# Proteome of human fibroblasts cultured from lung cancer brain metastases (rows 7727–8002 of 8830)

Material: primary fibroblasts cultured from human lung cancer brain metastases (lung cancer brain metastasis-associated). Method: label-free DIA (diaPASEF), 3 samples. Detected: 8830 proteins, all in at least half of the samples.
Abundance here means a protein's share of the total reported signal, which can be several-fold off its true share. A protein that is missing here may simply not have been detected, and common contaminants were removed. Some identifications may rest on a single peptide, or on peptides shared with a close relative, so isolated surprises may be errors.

Store-operated calcium entry regulator STIMATE (STIMATE): 4.2 ppm; tRNA selenocysteine 1-associated protein 1 (TRNAU1AP): 4.2 ppm; Coiled-coil domain-containing protein 8 (CCDC8): 4.2 ppm; Monoacylglycerol lipase ABHD2 (ABHD2): 4.2 ppm; Non-lysosomal glucosylceramidase (GBA2): 4.2 ppm; Taperin (TPRN): 4.2 ppm; Solute carrier family 38 member 6 (SLC38A6): 4.2 ppm; Cyclic AMP-dependent transcription factor ATF-1 (ATF1): 4.1 ppm; Prickle-like protein 1 (PRICKLE1): 4.1 ppm; Beta-arrestin-2 (ARRB2): 4.1 ppm; DNA polymerase epsilon subunit 3 (POLE3): 4.1 ppm; Dedicator of cytokinesis protein 2 (DOCK2): 4.1 ppm; Pre-mRNA-splicing factor CWC25 homolog (CWC25): 4.1 ppm; Transcription initiation factor TFIID subunit 8 (TAF8): 4.1 ppm; BTB/POZ domain-containing protein KCTD20 (KCTD20): 4.1 ppm; Histone acetyltransferase p300 (EP300): 4.1 ppm; Chromodomain-helicase-DNA-binding protein 1-like (CHD1L): 4.1 ppm; Bromodomain and WD repeat-containing protein 1 (BRWD1): 4.1 ppm; Serine/threonine-protein kinase DCLK2 (DCLK2): 4.1 ppm; Forkhead box protein O3 (FOXO3): 4.1 ppm; MLX-interacting protein (MLXIP): 4.1 ppm; Regulator of G-protein signaling 19 (RGS19): 4.1 ppm.
28S rRNA (uridine-N(3))-methyltransferase (SPOUT1): 4.1 ppm; Lysine-specific histone demethylase 2 (KDM1B): 4.1 ppm; Fractalkine (CX3CL1): 4.1 ppm; Dermatan-sulfate epimerase-like protein (DSEL): 4.1 ppm; Voltage-dependent L-type calcium channel subunit beta-3 (CACNB3): 4.1 ppm; Zinc finger and BTB domain-containing protein 45 (ZBTB45): 4.1 ppm; SUMO-interacting motif-containing protein 1 (SIMC1): 4.1 ppm; ATP-binding cassette sub-family A member 6 (ABCA6): 4.1 ppm; Mitochondrial dynamics protein MID49 (MIEF2): 4.1 ppm; Butyrophilin subfamily 3 member A2 (BTN3A2): 4.1 ppm; Collectin-12 (COLEC12): 4.1 ppm, detected in 2 of 3; Transcription factor Sp2 (SP2): 4.1 ppm; Stromal interaction molecule 2 (STIM2): 4.1 ppm; Inactive phospholipase C-like protein 1 (PLCL1): 4.1 ppm; Bifunctional 3'-5' exonuclease/ATP-dependent helicase WRN (WRN): 4.1 ppm; Chromodomain-helicase-DNA-binding protein 1 (CHD1): 4.1 ppm; Peregrin (BRPF1): 4.1 ppm; Mitochondrial dynamics protein MIEF1 (MIEF1): 4.1 ppm; Ribosomal oxygenase 2 (RIOX2): 4 ppm; Tissue factor (F3): 4 ppm; Uncharacterized protein C6orf136 (C6orf136): 4 ppm; Lysophospholipase D GDPD3 (GDPD3): 4 ppm.
Protein phosphatase 1M (PPM1M): 4 ppm; Serine/threonine-protein kinase LATS1 (LATS1): 4 ppm; Probable ATP-dependent RNA helicase DHX34 (DHX34): 4 ppm; Death domain-associated protein 6 (DAXX): 4 ppm; Serine/threonine-protein phosphatase 2A regulatory subunit B'' subunit alpha (PPP2R3A): 4 ppm; Lipoyl amidotransferase LIPT1, mitochondrial (LIPT1): 4 ppm; Kelch domain-containing protein 8B (KLHDC8B): 4 ppm; TRPM8 channel-associated factor 2 (TCAF2): 4 ppm; HSPB1-associated protein 1 (HSPBAP1): 4 ppm; Plastin-2 (LCP1): 4 ppm; Potassium voltage-gated channel subfamily KQT member 5 (KCNQ5): 4 ppm; E3 ubiquitin-protein ligase TRIM37 (TRIM37): 4 ppm; SH3 domain-binding glutamic acid-rich-like protein 2 (SH3BGRL2): 4 ppm; Transcription factor HIVEP2 (HIVEP2): 4 ppm; Ras-specific guanine nucleotide-releasing factor 2 (RASGRF2): 4 ppm; Tubby protein homolog (TUB): 4 ppm, detected in 2 of 3; Sarcoplasmic/endoplasmic reticulum calcium ATPase 3 (ATP2A3): 4 ppm, detected in 2 of 3; Centromere protein V (CENPV): 4 ppm; Heme A synthase COX15 (COX15): 4 ppm; Glutathione S-transferase C-terminal domain-containing protein (GSTCD): 4 ppm; Extracellular serine/threonine protein kinase FAM20C (FAM20C): 4 ppm; Microtubule-associated tumor suppressor 1 (MTUS1): 4 ppm.
Mediator of RNA polymerase II transcription subunit 6 (MED6): 4 ppm; ATPase PAAT (PAAT): 4 ppm; SHC SH2 domain-binding protein 1 (SHCBP1): 4 ppm; Diphthine methyltransferase (DPH7): 4 ppm; Cyclin-L1 (CCNL1): 4 ppm; Tubulointerstitial nephritis antigen-like (TINAGL1): 4 ppm; G protein-coupled receptor kinase 6 (GRK6): 4 ppm; SH2 domain-containing adapter protein B (SHB): 4 ppm; Integrator complex subunit 12 (INTS12): 4 ppm; Folliculin-interacting protein 1 (FNIP1): 4 ppm; Proton-activated chloride channel (PACC1): 4 ppm; Solute carrier family 25 member 32 (SLC25A32): 4 ppm; Molybdenum cofactor biosynthesis protein 1 (MOCS1): 4 ppm; B9 domain-containing protein 1 (B9D1): 4 ppm; T-box transcription factor TBX15 (TBX15): 4 ppm; 3 beta-hydroxysteroid dehydrogenase type 7 (HSD3B7): 4 ppm; Plexin domain-containing protein 1 (PLXDC1): 3.9 ppm; MAP3K12-binding inhibitory protein 1 (MBIP): 3.9 ppm; 5-aminolevulinate synthase, non-specific, mitochondrial (ALAS1): 3.9 ppm; Pentatricopeptide repeat-containing protein 2, mitochondrial (PTCD2): 3.9 ppm; Beclin 1-associated autophagy-related key regulator (ATG14): 3.9 ppm; Kelch-like protein 12 (KLHL12): 3.9 ppm.
Protein EURL homolog (EURL): 3.9 ppm, detected in 2 of 3; Lipoprotein lipase (LPL): 3.9 ppm; Forkhead box protein J2 (FOXJ2): 3.9 ppm; 3'-5' exoribonuclease 1 (ERI1): 3.9 ppm; Kelch domain-containing protein 3 (KLHDC3): 3.9 ppm; Prostate tumor-overexpressed gene 1 protein (PTOV1): 3.9 ppm; Growth arrest-specific protein 1 (GAS1): 3.9 ppm; Transcriptional enhancer factor TEF-5 (TEAD3): 3.9 ppm; DNA-directed RNA polymerase III subunit RPC4 (POLR3D): 3.9 ppm; Protein phosphatase 1 regulatory subunit 35 (PPP1R35): 3.9 ppm, detected in 2 of 3; Roquin-1 (RC3H1): 3.9 ppm; PHD finger protein 20-like protein 1 (PHF20L1): 3.9 ppm; Histone-lysine N-methyltransferase NSD3 (NSD3): 3.9 ppm; Teashirt homolog 3 (TSHZ3): 3.9 ppm; Beta/gamma crystallin domain-containing protein 1 (CRYBG1): 3.9 ppm; Histone deacetylase complex subunit SAP30 (SAP30): 3.9 ppm; Formin-2 (FMN2): 3.9 ppm; Regulator of G-protein signaling 17 (RGS17): 3.9 ppm; Probable C-mannosyltransferase DPY19L4 (DPY19L4): 3.9 ppm; Mitogen-activated protein kinase-binding protein 1 (MAPKBP1): 3.9 ppm; Flt3-interacting zinc finger protein 1 (FIZ1): 3.9 ppm, detected in 2 of 3; Centrosomal protein of 192 kDa (CEP192): 3.9 ppm.
Fizzy-related protein homolog (FZR1): 3.9 ppm; DNA primase large subunit (PRIM2): 3.9 ppm; Tumor necrosis factor receptor superfamily member 14 (TNFRSF14): 3.9 ppm; Ubiquitin carboxyl-terminal hydrolase MINDY-2 (MINDY2): 3.8 ppm; Phosphatidylinositol N-acetylglucosaminyltransferase subunit A (PIGA): 3.8 ppm; Zinc finger and BTB domain-containing protein 10 (ZBTB10): 3.8 ppm, detected in 2 of 3; Zinc finger CCHC domain-containing protein 14 (ZCCHC14): 3.8 ppm; Proline-rich protein 5 (PRR5): 3.8 ppm; Lysophosphatidic acid phosphatase type 6 (ACP6): 3.8 ppm; Forkhead-associated domain-containing protein 1 (FHAD1): 3.8 ppm, detected in 2 of 3; Ankyrin repeat and SAM domain-containing protein 6 (ANKS6): 3.8 ppm; Leucine-rich repeat-containing protein 9 (LRRC9): 3.8 ppm; G protein-regulated inducer of neurite outgrowth 1 (GPRIN1): 3.8 ppm; Kelch-like protein 20 (KLHL20): 3.8 ppm; AP-1 complex-associated regulatory protein (AP1AR): 3.8 ppm; Zinc finger and BTB domain-containing protein 4 (ZBTB4): 3.8 ppm; Gametogenetin-binding protein 2 (GGNBP2): 3.8 ppm; Uncharacterized protein KIAA1755 (KIAA1755): 3.8 ppm; Zinc finger CCHC domain-containing protein 3 (ZCCHC3): 3.8 ppm; Cyclic AMP-dependent transcription factor ATF-2 (ATF2): 3.8 ppm; PHD finger protein 12 (PHF12): 3.8 ppm; Syntaxin-11 (STX11): 3.8 ppm.
Single-stranded DNA-binding protein 2 (SSBP2): 3.8 ppm; Janus kinase and microtubule-interacting protein 1 (JAKMIP1): 3.8 ppm; Integral membrane protein GPR137 (GPR137): 3.8 ppm; Ski oncogene (SKI): 3.8 ppm; Rho GTPase-activating protein 22 (ARHGAP22): 3.8 ppm; Cytochrome c oxidase assembly protein COX18, mitochondrial (COX18): 3.8 ppm; Zinc finger CCHC domain-containing protein 17 (ZCCHC17): 3.8 ppm; DnaJ homolog subfamily B member 9 (DNAJB9): 3.8 ppm; TATA-box-binding protein (TBP): 3.8 ppm; GEM-interacting protein (GMIP): 3.8 ppm; Phosphatidylinositol-3,5-bisphosphate 3-phosphatase MTMR4 (MTMR4): 3.8 ppm; RNA polymerase II elongation factor ELL2 (ELL2): 3.8 ppm; Nucleotide-binding oligomerization domain-containing protein 1 (NOD1): 3.8 ppm; HLA class I histocompatibility antigen, alpha chain F (HLA-F): 3.8 ppm; Ribosomal protein S6 kinase alpha-5 (RPS6KA5): 3.8 ppm; N-acylethanolamine-hydrolyzing acid amidase (NAAA): 3.8 ppm; Thrombospondin type-1 domain-containing protein 4 (THSD4): 3.8 ppm; Solute carrier organic anion transporter family member 1A2 (SLCO1A2): 3.8 ppm; Selenoprotein H (SELENOH): 3.8 ppm; Kynureninase (KYNU): 3.8 ppm, detected in 2 of 3; Interleukin-17 receptor A (IL17RA): 3.8 ppm; Mediator of RNA polymerase II transcription subunit 8 (MED8): 3.8 ppm.
Sterol regulatory element-binding protein 1 (SREBF1): 3.8 ppm; Erythroid differentiation-related factor 1 (EDRF1): 3.8 ppm; Multiple epidermal growth factor-like domains protein 9 (MEGF9): 3.8 ppm; Breast cancer metastasis-suppressor 1-like protein (BRMS1L): 3.7 ppm; Amyloid-beta A4 precursor protein-binding family A member 3 (APBA3): 3.7 ppm; Insulin-like growth factor-binding protein 1 (IGFBP1): 3.7 ppm, detected in 2 of 3; Low-density lipoprotein receptor-related protein 12 (LRP12): 3.7 ppm; Zinc finger MYM-type protein 3 (ZMYM3): 3.7 ppm; Transducin-like enhancer protein 3 (TLE3): 3.7 ppm; Ribokinase (RBKS): 3.7 ppm; Calsyntenin-2 (CLSTN2): 3.7 ppm; KAT8 regulatory NSL complex subunit 1 (KANSL1): 3.7 ppm; Retrotransposon-derived protein PEG10 (PEG10): 3.7 ppm; Mediator of RNA polymerase II transcription subunit 9 (MED9): 3.7 ppm; Inositol-trisphosphate 3-kinase C (ITPKC): 3.7 ppm; Rab11 family-interacting protein 1 (RAB11FIP1): 3.7 ppm; Male-specific lethal 1 homolog (MSL1): 3.7 ppm; Sodium/potassium-transporting ATPase subunit alpha-3 (ATP1A3): 3.7 ppm, detected in 2 of 3; Mediator of RNA polymerase II transcription subunit 13-like (MED13L): 3.7 ppm; Transcription factor JunB (JUNB): 3.7 ppm; Protein SAAL1 (SAAL1): 3.7 ppm; Palmitoyltransferase ZDHHC20 (ZDHHC20): 3.7 ppm.
Breast cancer anti-estrogen resistance protein 3 (BCAR3): 3.7 ppm; Endonuclease 8-like 2 (NEIL2): 3.7 ppm; MARVEL domain-containing protein 2 (MARVELD2): 3.7 ppm; Adenine nucleotide translocase lysine N-methyltransferase (ANTKMT): 3.7 ppm; Cbp/p300-interacting transactivator 2 (CITED2): 3.7 ppm; Serine/threonine-protein kinase Nek6 (NEK6): 3.7 ppm; Deoxynucleotidyltransferase terminal-interacting protein 1 (DNTTIP1): 3.7 ppm; Spindlin interactor and repressor of chromatin-binding protein (SPINDOC): 3.7 ppm; Major facilitator superfamily domain-containing protein 9 (MFSD9): 3.7 ppm; Envoplakin-like protein (EVPLL): 3.7 ppm, detected in 2 of 3; Unconventional myosin-Vb (MYO5B): 3.7 ppm; RWD domain-containing protein 2A (RWDD2A): 3.7 ppm; Protein-lysine N-methyltransferase EEF2KMT (EEF2KMT): 3.7 ppm; Nuclear receptor coactivator 2 (NCOA2): 3.7 ppm; RNA-binding protein 47 (RBM47): 3.7 ppm; Transmembrane protein 35B (TMEM35B): 3.7 ppm; DnaJ homolog subfamily B member 5 (DNAJB5): 3.7 ppm; TGF-beta-activated kinase 1 and MAP3K7-binding protein 3 (TAB3): 3.6 ppm; 1-aminocyclopropane-1-carboxylate synthase-like protein 1 (ACCS): 3.6 ppm; Retinitis pigmentosa 9 protein (RP9): 3.6 ppm; Diacylglycerol lipase-alpha (DAGLA): 3.6 ppm; Ankyrin repeat domain-containing protein 54 (ANKRD54): 3.6 ppm.
Plastin-1 (PLS1): 3.6 ppm; Muscarinic acetylcholine receptor M2 (CHRM2): 3.6 ppm; V-set and transmembrane domain-containing protein 4 (VSTM4): 3.6 ppm; Zinc finger protein 331 (ZNF331): 3.6 ppm; TCF3 fusion partner (TFPT): 3.6 ppm; Dehydrogenase/reductase SDR family member 13 (DHRS13): 3.6 ppm; Transcription factor E2F4 (E2F4): 3.6 ppm; DBF4-type zinc finger-containing protein 2 (ZDBF2): 3.6 ppm, detected in 2 of 3; Tubulin polymerization-promoting protein family member 3 (TPPP3): 3.6 ppm, detected in 2 of 3; CMP-N-acetylneuraminate-beta-galactosamide-alpha-2,3-sialyltransferase 4 (ST3GAL4): 3.6 ppm; ER degradation-enhancing alpha-mannosidase-like protein 1 (EDEM1): 3.6 ppm; Smoothelin (SMTN): 3.6 ppm; AP-3 complex subunit sigma-2 (AP3S2): 3.6 ppm; Dynein light chain Tctex-type protein 2B (DYNLT2B): 3.6 ppm; Protein phosphatase EYA3 (EYA3): 3.6 ppm; Cadherin-4 (CDH4): 3.6 ppm; SAYSvFN domain-containing protein 1 (SAYSD1): 3.6 ppm; Type II inositol 1,4,5-trisphosphate 5-phosphatase (INPP5B): 3.6 ppm; Coiled-coil-helix-coiled-coil-helix domain-containing protein 5 (CHCHD5): 3.6 ppm; Myosin-15 (MYH15): 3.6 ppm, detected in 2 of 3; Nuclear receptor coactivator 6 (NCOA6): 3.6 ppm; E3 ubiquitin-protein ligase RNF115 (RNF115): 3.6 ppm.
Cationic amino acid transporter 2 (SLC7A2): 3.6 ppm, detected in 2 of 3; Retinoblastoma-like protein 2 (RBL2): 3.6 ppm; Kinetochore protein Spc24 (SPC24): 3.6 ppm; BDNF/NT-3 growth factors receptor (NTRK2): 3.6 ppm; Probable methyltransferase-like protein 25 (METTL25): 3.6 ppm; Centromere protein F (CENPF): 3.5 ppm; Transcription factor Dp-1 (TFDP1): 3.5 ppm; Mucin-1 (MUC1): 3.5 ppm; Nucleic acid dioxygenase ALKBH1 (ALKBH1): 3.5 ppm; Amyloid-beta A4 precursor protein-binding family A member 2 (APBA2): 3.5 ppm; Zinc finger protein 64 (ZFP64): 3.5 ppm; StAR-related lipid transfer protein 4 (STARD4): 3.5 ppm; Peroxisomal membrane protein 4 (PXMP4): 3.5 ppm; ELL-associated factor 1 (EAF1): 3.5 ppm; Signal-transducing adaptor protein 2 (STAP2): 3.5 ppm; Beta-1,3-galactosyltransferase 6 (B3GALT6): 3.5 ppm; GrpE protein homolog 2, mitochondrial (GRPEL2): 3.5 ppm; Pseudouridylate synthase RPUSD4, mitochondrial (RPUSD4): 3.5 ppm; Leucine-rich repeat serine/threonine-protein kinase 2 (LRRK2): 3.5 ppm; U11/U12 small nuclear ribonucleoprotein 48 kDa protein (SNRNP48): 3.5 ppm; R3H domain-containing protein 1 (R3HDM1): 3.5 ppm; Integral membrane protein DGCR2/IDD (DGCR2): 3.5 ppm.
E3 ubiquitin ligase TRAF3IP2 (TRAF3IP2): 3.5 ppm; CDK5 regulatory subunit-associated protein 2 (CDK5RAP2): 3.5 ppm; NACHT, LRR and PYD domains-containing protein 10 (NLRP10): 3.5 ppm; Asporin (ASPN): 3.5 ppm; C2 domain-containing protein 3 (C2CD3): 3.5 ppm; Bromodomain-containing protein 7 (BRD7): 3.5 ppm; Protein MANBAL (MANBAL): 3.5 ppm; Ras-responsive element-binding protein 1 (RREB1): 3.5 ppm; Ubiquinol-cytochrome c reductase complex assembly factor 6 (UQCC6): 3.5 ppm; Activity-dependent neuroprotector homeobox protein 2 (ADNP2): 3.5 ppm; High affinity cGMP-specific 3',5'-cyclic phosphodiesterase 9A (PDE9A): 3.5 ppm; AP-4 complex accessory subunit Tepsin (TEPSIN): 3.5 ppm; DNA polymerase delta subunit 2 (POLD2): 3.5 ppm; SAGA-associated factor 29 (SGF29): 3.5 ppm; Ubinuclein-2 (UBN2): 3.5 ppm; Receptor expression-enhancing protein 2 (REEP2): 3.5 ppm; Leptin receptor (LEPR): 3.4 ppm; Protein unc-119 homolog A (UNC119): 3.4 ppm; Zinc finger protein 532 (ZNF532): 3.4 ppm; H(+)/Cl(-) exchange transporter 4 (CLCN4): 3.4 ppm; Glucocorticoid modulatory element-binding protein 1 (GMEB1): 3.4 ppm; Adhesion G protein-coupled receptor L1 (ADGRL1): 3.4 ppm.
Vacuole membrane protein 1 (VMP1): 3.4 ppm; 3',5'-cyclic-AMP phosphodiesterase 4A (PDE4A): 3.4 ppm; Centrosomal protein of 78 kDa (CEP78): 3.4 ppm; Transmembrane protein 143 (TMEM143): 3.4 ppm; E3 ubiquitin-protein ligase rififylin (RFFL): 3.4 ppm; E3 ubiquitin-protein ligase Jade-2 (JADE2): 3.4 ppm; E3 ubiquitin-protein ligase DZIP3 (DZIP3): 3.4 ppm, detected in 2 of 3; RING finger protein 145 (RNF145): 3.4 ppm; Calcineurin-binding protein cabin-1 (CABIN1): 3.4 ppm; Actin-related protein 5 (ACTR5): 3.4 ppm; Zinc finger MYM-type protein 2 (ZMYM2): 3.4 ppm; PHD finger protein 14 (PHF14): 3.4 ppm.